Title: Oryza sativa P0541H01.18-1 (Os06g0113900 protein)

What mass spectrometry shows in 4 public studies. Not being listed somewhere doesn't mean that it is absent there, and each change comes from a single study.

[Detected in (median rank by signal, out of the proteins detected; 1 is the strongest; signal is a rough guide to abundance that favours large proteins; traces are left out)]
leaf | #1100 of 7800 (3 studies, 1100 to 2400)
seedling | #1600 of 4200 (1 study)

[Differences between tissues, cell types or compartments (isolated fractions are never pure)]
Oryza sativa | seed vs leaf | 16× lower (n=3)